**Homo sapiens SDR16C5 – Epidermal retinol dehydrogenase 2**

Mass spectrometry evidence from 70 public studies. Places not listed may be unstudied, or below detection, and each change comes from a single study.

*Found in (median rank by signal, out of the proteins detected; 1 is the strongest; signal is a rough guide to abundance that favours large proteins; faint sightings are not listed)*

  skin organoid epidermis — rank 840 of 7100 (1 study)
  organotypic epidermis — rank 900 of 6700 (1 study)
  stratum corneum — rank 680 of 3500 (1 study)
  NCI-H660 cells — rank 1400 of 9500 (1 study)
  esophagus — rank 1300 of 5800 (3 studies, 920 to 1800)
  epidermis — rank 870 of 1900 (3 studies, 530 to 1600)
  epidermis of skin equivalent — rank 1300 of 3700 (1 study)
  jejunal enterocytes — rank 1800 of 6200 (1 study)
  sputum — rank 1100 of 1900 (2 studies, 870 to 1300)
  skin — rank 1400 of 2900 (9 studies, middle half 590 to 2000)
  heart left ventricle — rank 1900 of 5500 (1 study)
  craniopharyngioma — rank 2100 of 5300 (1 study)
  alveolar type 2 epithelial cells — rank 1500 of 2600 (1 study)
  H441 cells — rank 2700 of 7600 (3 studies, 2000 to 4200)
  urine — rank 1500 of 2300 (1 study)
  bile duct — rank 2200 of 4600 (1 study)
  OE19 cells — rank 1800 of 3200 (1 study)
  limbal epithelial stem cells — rank 2100 of 4100 (1 study)
  colorectal cancer organoid cells — rank 1800 of 3000 (1 study)
  bronchial epithelial cells — rank 2000 of 3700 (1 study)
  head and neck squamous cell carcinoma tumor — rank 3200 of 9200 (1 study)
  keratinocytes — rank 2200 of 4000 (3 studies, 1500 to 2800)
  jejunal mucosa — rank 2900 of 6400 (1 study)
  SU.86.86 cells — rank 3500 of 7900 (1 study)
  nasal epithelium ALI culture (Homo sapiens with Severe acute respiratory syndrome coronavirus 2) — rank 2700 of 4300 (1 study)
  nasal epithelium ALI culture — rank 2800 of 4300 (1 study)
  lung — rank 3700 of 7300 (4 studies, 3000 to 5000)
  KYSE-270 cells — rank 4100 of 8300 (1 study)
  BT-474 cells — rank 4000 of 7700 (2 studies, 2100 to 5900)
  cardiac organoids — rank 3700 of 6600 (1 study)
  HPAF-II cells — rank 3400 of 4900 (1 study)
  pancreatic stroma — rank 3500 of 5300 (1 study)
  T47D cells — rank 3900 of 6200 (2 studies, 3800 to 3900)
  MCF10A cells — rank 4200 of 7300 (4 studies, 2900 to 5600)
  SCaBER cells — rank 3700 of 5400 (1 study)
  MDA-MB-231 cells — rank 4300 of 7000 (3 studies, 3200 to 4500)
  N/TERT-1 keratinocytes — rank 4200 of 6900 (1 study)
  TT cells — rank 4800 of 8100 (1 study)
  SNU-C5 cells — rank 4800 of 8000 (1 study)
  SNU-C5 cells (Homo sapiens with Escherichia coli) — rank 5200 of 9100 (1 study)
  NCI-H929 cells — rank 5000 of 8500 (1 study)
  JJN-3 cells — rank 5400 of 8400 (1 study)

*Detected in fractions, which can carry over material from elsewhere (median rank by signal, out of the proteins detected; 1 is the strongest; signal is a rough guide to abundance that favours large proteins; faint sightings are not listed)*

  skin, amyloid fibril extract — rank 520 of 1900 (1 study)
  NCI-H358 tumoroids, extracellular matrix extract — rank 750 of 2500 (1 study)

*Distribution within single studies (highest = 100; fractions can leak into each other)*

  HCC70 cells 100, MCF7 cells 33, HCC1187 cells 30, HCC1937 cells 25, down to BT-549 cells 16
  HCC1419 cells 100, SUM149PT cells 95, MDA-MB-157 cells 57, T47D cells 47, down to HCC1143 cells 12
  SUM185PE cells 100, MDA-MB-231 cells 42, HCC1599 cells 32, MDA-MB-468 cells 27, down to MDA-MB-453 cells 19
  SU.86.86 cells 100, KYSE-270 cells 65, TT cells 46

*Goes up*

  SARS-CoV-2 infection vs mock, both vehicle-treated — primary normal human bronchial epithelial cells (NHBE) grown in culture — 2x (n=6)
  FBL knockdown vs scrambled control, 96 h — cultured human cells — 1.4x (n=3)
  STM METTL3 inhibitor vs DMSO — cultured human cells — 2.7x (n=4)
  neoplastic parenchyma vs histologically healthy acinar parenchyma — microdissected parenchymal regions of pancreas from pancreatic ductal adenocarcinoma patients — 21x (n=9)
  basal-out suspension culture vs Matrigel culture, both in differentiation medium for 6 days — human jejunal enteroids derived from adult stem cells — 7x (n=4)
  apical-out suspension culture vs Matrigel culture, both in differentiation medium for 6 days — human jejunal enteroids derived from adult stem cells — 6.9x (n=4)

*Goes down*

  Q-VD-OPh vs DMSO vehicle — normal human epidermal keratinocytes cultured from neonatal foreskin — quantified only in DMSO vehicle (n=3)
  lesional psoriasis skin vs healthy control skin — laser-microdissected inner epidermis (excluding stratum corneum) of human skin biopsies — 1.7x (n=8)
  lung tumor vs normal tumor-adjacent tissue — lung tissue of non-small cell lung cancer patients — 1.6x (n=25)
  squamous cell carcinoma vs adenocarcinoma — early-stage non-small cell lung cancer tumours — 1.7x (n=32)
  large cell carcinoma vs adenocarcinoma — early-stage non-small cell lung cancer tumours — 1.8x (n=22)
  large cell neuroendocrine carcinoma vs adenocarcinoma — early-stage non-small cell lung cancer tumours — 2.2x (n=10)
  transformed M1B26 cells vs MCF10A cells — FACS-sorted green-labelled human M1B26 cells (transformed MCF10A derivative) vs FACS-sorted red-labelled human MCF10A breast epithelial cells — 2.5x (n=5)
  IFN-γ (48 h) vs no IFN-γ, both with negative control siRNA — human NCI-H1944 lung adenocarcinoma cells — 1.3x (n=3)
  SW620 vs SW480 cells — human SW620 colorectal adenocarcinoma cells vs human SW480 colorectal adenocarcinoma cells — 3.8x (n=3)
  reconditioning with whole blood vs decellularized — tissue-engineered human veins — 1.6x (n=15)